== Homo sapiens RAB4B – Ras-related protein Rab-4B (entries 1 to 247 of 495) ==

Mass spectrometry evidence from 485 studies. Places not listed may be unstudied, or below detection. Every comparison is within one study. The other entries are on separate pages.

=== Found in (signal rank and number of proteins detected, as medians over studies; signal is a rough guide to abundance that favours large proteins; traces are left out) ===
* temporal lobe | no. 190 of 3800 (1 study)
* ovary | no. 150 of 2300 (1 study)
* parietal cortex | no. 230 of 3700 (1 study)
* occipital cortex | no. 240 of 3800 (1 study)
* endometrium | no. 260 of 4000 (1 study)
* pancreatic β-like cell spheroids | no. 220 of 2400 (1 study)
* femoral artery | no. 290 of 3600 (1 study)
* medulla oblongata | no. 360 of 2900 (1 study)
* 2-cell embryo | no. 530 of 6100 (1 study)
* appendix | no. 320 of 2000 (1 study)
* placenta | no. 370 of 2500 (1 study)
* seminal vesicle | no. 350 of 1800 (1 study)
* germinal vesicle oocytes | no. 750 of 6000 (1 study)
* anus | no. 500 of 2600 (1 study)
* temporal cortex | no. 710 of 4800 (2 studies, 590 to 830)
* lung microvascular endothelial cells | no. 870 of 4600 (1 study)
* oocytes | no. 600 of 1900 (1 study)
* CD4+ CAR-T cells | no. 1000 of 5100 (1 study)
* substantia nigra | no. 1100 of 5000 (2 studies, 660 to 1500)
* brainstem | no. 980 of 4000 (1 study)
* adrenal gland | no. 1300 of 6300 (3 studies, 610 to 2900)
* platelets | no. 980 of 3500 (5 studies, 630 to 1400)
* SU.86.86 cells | no. 1500 of 7900 (1 study)
* frontal cortex | no. 1100 of 3900 (4 studies, 220 to 1600)
* MV4-11 cells | no. 1500 of 7000 (4 studies, 1100 to 3800)
* chorionic villi | no. 690 of 1500 (1 study)
* monocyte-derived mature dendritic cells (Homo sapiens with Human alphaherpesvirus 2) | no. 1100 of 3900 (1 study)
* tonsil | no. 1100 of 3600 (2 studies, 420 to 1800)
* jejunal enterocytes | no. 1500 of 6200 (1 study)
* macrophages | no. 1100 of 3600 (2 studies, 990 to 1300)
* entorhinal cortex | no. 1300 of 4800 (1 study)
* blastocyst | no. 1500 of 5800 (1 study)
* induced neurons | no. 1700 of 7600 (3 studies, 1700 to 4400)
* heart | no. 1100 of 3200 (2 studies, 510 to 1700)
* blood platelets | no. 1000 of 2600 (2 studies, 890 to 1100)
* prefrontal cortex | no. 1900 of 8500 (1 study)
* bile duct | no. 1400 of 4600 (1 study)
* sperm | no. 1300 of 4000 (7 studies, 840 to 1900)
* Purkinje cells | no. 1200 of 3400 (1 study)
* soleus muscle | no. 1700 of 5800 (1 study)
* cerebellum | no. 1300 of 3700 (5 studies, 230 to 2200)
* monocyte-derived macrophages | no. 1700 of 5700 (7 studies, 1200 to 3400)
* neutrophils | no. 1300 of 3200 (3 studies, 1000 to 1400)
* jejunal enteroids | no. 1800 of 6700 (1 study)
* CA1 region of hippocampus | no. 1600 of 5300 (1 study)
* thyroid | no. 1100 of 2200 (1 study)
* MO3.13 cells | no. 940 of 1700 (1 study)
* intestinal organoid monolayers (Homo sapiens with microbial community) | no. 1800 of 6300 (1 study)
* monocyte-derived mature dendritic cells (Homo sapiens with Human alphaherpesvirus 1) | no. 1400 of 3900 (1 study)
* cerebral cortex | no. 1700 of 5500 (5 studies, 1500 to 2300)
* monocyte-derived mature dendritic cells | no. 1400 of 3900 (1 study)
* Hs 578T cells | no. 1700 of 5500 (1 study)
* low-density neutrophils | no. 1300 of 3100 (1 study)
* MCF7-TR cells | no. 1300 of 3100 (1 study)
* placental villi (Homo sapiens with Zika virus) | no. 1300 of 3200 (1 study)
* hippocampus | no. 1600 of 4800 (3 studies, 1600 to 1800)
* jejunal mucosa | no. 1900 of 6400 (1 study)
* dentate gyrus | no. 1700 of 4900 (1 study)
* iPSC-derived midbrain dopaminergic neurons | no. 2000 of 6800 (2 studies, 1900 to 2100)
* CD8+ CAR-T cells | no. 1900 of 6400 (1 study)
* SiHa cells | no. 920 of 1400 (1 study)
* mature monocyte-derived dendritic cells (Homo sapiens with human herpesvirus 2) | no. 1500 of 3800 (1 study)
* iPSC-derived macrophages | no. 1800 of 5300 (3 studies, 1600 to 2000)
* blood neutrophils | no. 1600 of 3900 (8 studies, middle half 1400 to 1900)
* cortical plate | no. 1300 of 2600 (1 study)
* mature monocyte-derived dendritic cells (Homo sapiens with human herpesvirus 1) | no. 1500 of 3800 (1 study)
* white matter | no. 1500 of 3600 (3 studies, 1500 to 1700)
* microglia | no. 2200 of 7200 (1 study)
* placental villi | no. 1500 of 3200 (1 study)
* COR-L24 cells | no. 2400 of 8500 (1 study)
* pancreatic ductal adenocarcinoma xenograft (Homo sapiens with Mus musculus) | no. 1400 of 2800 (1 study)
* intermediate monocytes | no. 1700 of 4100 (1 study)
* mature monocyte-derived dendritic cells | no. 1600 of 3800 (1 study)
* premotor cortex | no. 1600 of 3700 (1 study)
* glioblastoma | no. 2400 of 8300 (2 studies, 2200 to 2600)
* TT cells | no. 2500 of 8100 (1 study)
* kidney | no. 2000 of 5200 (2 studies)
* HT-29 cells | no. 2700 of 9400 (2 studies, 2700 to 2800)
* circulating osteoprogenitor cells | no. 1500 of 2900 (1 study)
* olfactory bulb | no. 1600 of 3000 (2 studies, 1300 to 1800)
* hippocampal graft (Homo sapiens with Mus musculus) | no. 2500 of 7600 (1 study)
* chronic lymphocytic leukemia cells | no. 1800 of 4000 (2 studies, 1300 to 2300)
* leukemic stem/progenitor cells | no. 2500 of 7800 (1 study)
* peripheral blood mononuclear cells | no. 2200 of 5900 (5 studies, 1500 to 3000)
* peripheral blood leukocytes | no. 1800 of 4100 (1 study)
* semen | no. 1200 of 1800 (1 study)
* iPSC-derived microglia | no. 2400 of 6500 (3 studies, 1600 to 2700)
* brain | no. 2100 of 5100 (3 studies, 290 to 3200)
* THP-1 macrophages (Homo sapiens with Vaccinia virus) | no. 2500 of 7200 (1 study)
* naive B cells | no. 1700 of 3300 (2 studies, 1100 to 2300)
* iPSC-derived cortical neurons | no. 2200 of 5500 (2 studies, 2100 to 2200)
* perirhinal cortex | no. 2100 of 4900 (1 study)
* oral squamous cell carcinoma | no. 2000 of 4600 (1 study)
* monocyte-derived dendritic cells | no. 1400 of 2100 (1 study)
* AML blasts | no. 2300 of 5800 (2 studies, 2200 to 2400)
* colorectal cancer organoids | no. 2500 of 6400 (1 study)
* hepatocyte-like cells | no. 1800 of 3300 (1 study)
* middle temporal gyrus | no. 1800 of 3200 (1 study)
* skin organoid epidermis | no. 2600 of 7100 (1 study)
* CD4+ T cells | no. 2800 of 7700 (2 studies, 2600 to 2900)
* bronchoalveolar lavage fluid | no. 2100 of 4600 (1 study)
* Jurkat cells | no. 2700 of 7500 (9 studies, middle half 2600 to 3800)
* peripheral blood AML blasts | no. 2300 of 5500 (1 study)
* B cells | no. 1700 of 2900 (3 studies, 1100 to 2000)
* trophectoderm-like cells | no. 2900 of 8600 (1 study)
* sensorimotor cortex | no. 1800 of 3200 (1 study)
* mesenchymal stem cells | no. 2600 of 6800 (3 studies, 2200 to 5000)
* CD4+CCR6+ T cells | no. 2300 of 5000 (1 study)
* peripheral blood leukemia cells | no. 2400 of 5600 (3 studies, 2200 to 2600)
* induced hepatocytes | no. 2500 of 5900 (1 study)
* lung | no. 2500 of 5800 (3 studies, 380 to 2700)
* iPSC-derived neurons | no. 2700 of 6900 (5 studies, 2600 to 3900)
* sputum | no. 1700 of 2600 (1 study)
* testis | no. 2500 of 5700 (1 study)
* nasal epithelium ALI culture (Homo sapiens with Severe acute respiratory syndrome coronavirus 2) | no. 2200 of 4300 (1 study)
* regulatory T cells | no. 1800 of 3100 (1 study)
* pancreatic islets | no. 2600 of 5800 (2 studies, 2400 to 2700)
* skull | no. 1900 of 3300 (1 study)
* nasal epithelium ALI culture | no. 2200 of 4300 (1 study)
* monocytes | no. 1900 of 3100 (2 studies, 1500 to 2300)
* HMy2.C1R cells | no. 3000 of 7700 (1 study)
* medulloblastoma tumor | no. 3100 of 8300 (1 study)
* mobilized peripheral blood CD34+ cells | no. 3100 of 8300 (1 study)
* iPSC-derived dopaminergic neurons | no. 3200 of 8800 (1 study)
* blood | no. 2100 of 3400 (1 study)
* glioblastoma tumor | no. 2000 of 3100 (1 study)
* synovial membrane | no. 3000 of 7000 (1 study)
* T cells | no. 2500 of 5100 (3 studies, 970 to 2800)
* SGBS preadipocytes | no. 1800 of 2600 (1 study)
* BT-549 cells | no. 3000 of 7000 (3 studies, 1700 to 4500)
* skin | no. 2700 of 5400 (1 study)
* CD3+ T cells | no. 2000 of 3100 (1 study)
* AML cells | no. 2700 of 5400 (2 studies)
* THP-1 macrophages | no. 2700 of 5500 (6 studies, 1900 to 3200)
* diffuse intrinsic pontine glioma cells | no. 2300 of 4100 (1 study)
* fibroblasts (Homo sapiens with Human betaherpesvirus 5) | no. 3000 of 6900 (1 study)
* fibroblasts (Homo sapiens with human cytomegalovirus) | no. 2900 of 6600 (1 study)
* iPSC-derived astrocytes | no. 3000 of 6900 (3 studies, 2700 to 4000)
* liver | no. 2700 of 5100 (9 studies, middle half 1900 to 3400)
* AMO-1 cells | no. 2700 of 5300 (1 study)
* pheochromocytoma cells | no. 2200 of 3600 (1 study)
* patient-derived glioblastoma cells | no. 2400 of 4100 (1 study)
* high-grade glioma | no. 2500 of 4600 (1 study)
* monocytes (Homo sapiens with Zika virus) | no. 2000 of 2800 (1 study)
* differentiated neurons | no. 2100 of 3200 (1 study)
* conventional CD4+ T cells | no. 2000 of 3000 (1 study)
* kidney tubulointerstitium | no. 3100 of 6800 (1 study)
* SW1463 cells | no. 3500 of 8600 (1 study)
* mesangial cells | no. 3100 of 6800 (1 study)
* carotid atherosclerotic plaque | no. 2500 of 4400 (1 study)
* exocrine pancreas parenchyma | no. 2900 of 5900 (1 study)
* thoracic aorta | no. 3100 of 6800 (1 study)
* motor cortex | no. 2100 of 3000 (1 study)
* BE(2)-C cells | no. 3300 of 7400 (1 study)
* A549 cells | no. 3300 of 7500 (11 studies, middle half 3300 to 3700)
* SeAx cells | no. 2300 of 3500 (1 study)
* spleen | no. 2200 of 3200 (1 study)
* cholangiocytes | no. 3300 of 7500 (1 study)
* pancreatic neuroendocrine neoplasm | no. 3200 of 7000 (1 study)
* LGG275 astrocytoma cells | no. 2800 of 5300 (1 study)
* intestinal epithelial cell monolayers | no. 2900 of 5500 (1 study)
* colon | no. 2600 of 4400 (3 studies, 300 to 2700)
* iPSC-derived astrocytes (Homo sapiens with JC polyomavirus) | no. 3400 of 7600 (1 study)
* myocardium | no. 3000 of 6000 (1 study)
* Burkitt lymphoma tumor | no. 2700 of 4900 (1 study)
* astrocytes (Homo sapiens with Human immunodeficiency virus 1 with Severe acute respiratory syndrome coronavirus 2) | no. 2900 of 5600 (1 study)
* pleura | no. 2900 of 5500 (1 study)
* T47D cells | no. 3000 of 5800 (2 studies, 1800 to 4200)
* HEK293T cells | no. 3300 of 7100 (5 studies, 2000 to 3800)
* left ventricle | no. 3200 of 6700 (2 studies, 2200 to 4300)
* MCF-7 cells | no. 3300 of 7000 (8 studies, middle half 1500 to 4200)
* osteoblasts | no. 3400 of 7100 (1 study)
* colorectal adenoma | no. 3200 of 6300 (2 studies, 3000 to 3400)
* hepatic progenitor cells | no. 2300 of 3400 (1 study)
* astrocytes | no. 3000 of 5600 (1 study)
* astrocytes (Homo sapiens with Severe acute respiratory syndrome coronavirus 2) | no. 3000 of 5600 (1 study)
* breast tumor | no. 2700 of 4600 (5 studies, 1100 to 3400)
* dermal fibroblasts | no. 3100 of 5800 (5 studies, 1900 to 4600)
* brain microvascular endothelial cells | no. 3000 of 5300 (1 study)
* LX-2 cells | no. 3500 of 7300 (2 studies, 3100 to 3800)
* cardiac fibroblasts | no. 2600 of 3900 (1 study)
* MDA-MB-231 cells | no. 3400 of 7000 (7 studies, 1900 to 4900)
* HFFF2 cells | no. 3300 of 6700 (1 study)
* HUVEC | no. 3800 of 8500 (3 studies, 3700 to 4300)
* HaCaT cells | no. 3600 of 7700 (2 studies, 3200 to 4000)
* U-87 MG cells | no. 3600 of 7900 (2 studies)
* CD34+ bone marrow cells | no. 2600 of 4100 (1 study)
* enteroids | no. 3300 of 6300 (1 study)
* Flp-In T-REx 293 cells | no. 3800 of 8300 (1 study)
* KMS-34 cells | no. 2800 of 4700 (1 study)
* SK-N-BE(2) cells | no. 3600 of 7600 (1 study)
* interventricular septum | no. 3100 of 5400 (1 study)
* SH-SY5Y cells | no. 3900 of 8600 (8 studies, middle half 3300 to 5200)
* DLD-1 cells | no. 4000 of 8900 (3 studies, 1800 to 5400)
* HaCaT cells (Homo sapiens with Human alphaherpesvirus 1) | no. 3200 of 5800 (1 study)
* NCI-H2030 cells | no. 3300 of 6200 (1 study)
* cardiac endothelial cells | no. 3900 of 8400 (1 study)
* colon organoids | no. 3600 of 7400 (1 study)
* liver endothelial cells | no. 3900 of 8400 (1 study)
* aortic valve | no. 2600 of 3800 (1 study)
* THP-1 cells | no. 3400 of 6300 (4 studies, 3200 to 4500)
* prostate cancer organoids | no. 3600 of 7100 (1 study)
* organotypic epidermis | no. 3500 of 6700 (1 study)
* liver metastasis | no. 3600 of 7000 (1 study)
* NCI-H660 cells | no. 4200 of 9500 (1 study)
* OPM-2 cells | no. 3900 of 8100 (1 study)
* LP-1 cells | no. 3900 of 8100 (1 study)
* CD34+ hematopoietic stem/progenitor cells | no. 3600 of 7000 (1 study)
* patient-derived tumoroids | no. 3500 of 6600 (1 study)
* colorectal tumor | no. 3900 of 8000 (2 studies, 3700 to 4000)
* embryonic stem cells | no. 4000 of 8400 (2 studies, 3400 to 4500)
* skin fibroblasts | no. 3300 of 5700 (3 studies, 2500 to 4400)
* Caco-2 cells | no. 3600 of 6800 (3 studies, 3200 to 4900)
* HFFF-TERT fibroblasts (Homo sapiens with Vaccinia virus) | no. 3600 of 6900 (2 studies, 3300 to 3900)
* aortic endothelial cells | no. 3400 of 6100 (2 studies, 2200 to 4600)
* rectal cancer | no. 2800 of 4000 (1 study)
* BT-474 cells | no. 3400 of 5800 (4 studies, 1400 to 3800)
* HepG2 cells | no. 3900 of 7700 (5 studies, 2800 to 5200)
* MCF10A cells | no. 4000 of 8400 (2 studies, 3300 to 4800)
* memory T cells | no. 3300 of 5500 (1 study)
* iPSC-derived neuronal cells | no. 3900 of 7600 (1 study)
* pancreatic stroma | no. 3200 of 5300 (1 study)
* MDA-MB-468 cells | no. 4200 of 8800 (2 studies, 3800 to 4500)
* hepatic stellate cells | no. 3600 of 6400 (1 study)
* IMR-90 cells | no. 3900 of 7500 (1 study)
* Ramos cells | no. 3700 of 6600 (3 studies, 2900 to 4000)
* neural progenitor cells | no. 3600 of 6500 (4 studies, 670 to 4600)
* blood outgrowth endothelial cells | no. 4100 of 8300 (1 study)
* neural stem cells | no. 4100 of 8400 (2 studies, 4100 to 4200)
* endothelial colony forming cells | no. 4100 of 8300 (1 study)
* PSN1 cells | no. 4300 of 8900 (1 study)
* Huh7 cells | no. 4300 of 9000 (4 studies, 3700 to 6200)
* granulosa cells | no. 3400 of 5700 (1 study)
* HEK293 cells | no. 3900 of 7300 (8 studies, middle half 3400 to 4900)
* K562 cells | no. 4000 of 7500 (6 studies, 3000 to 5000)
* HCT116 cells | no. 4200 of 8300 (5 studies, 2900 to 6000)
* HEK293 Flp-In cells | no. 4200 of 8400 (1 study)
* melanoma | no. 3600 of 6100 (2 studies, 3200 to 4000)
* EBC-1 cells | no. 3900 of 7100 (1 study)
* HFFF-TERT fibroblasts | no. 3800 of 6900 (2 studies, 3400 to 4200)
* medulloblastoma | no. 4000 of 7700 (2 studies, 3100 to 5000)
* valve interstitial cells | no. 4000 of 7600 (1 study)
* exocrine pancreas | no. 3800 of 6700 (1 study)
* HFFF2 cells (Homo sapiens with Human betaherpesvirus 5) | no. 3800 of 6800 (1 study)
* bone marrow mesenchymal stromal cells | no. 3200 of 4800 (2 studies, 2400 to 4000)
* pericytes | no. 3800 of 6500 (1 study)
* AGS cells | no. 3400 of 5300 (3 studies, 3000 to 3400)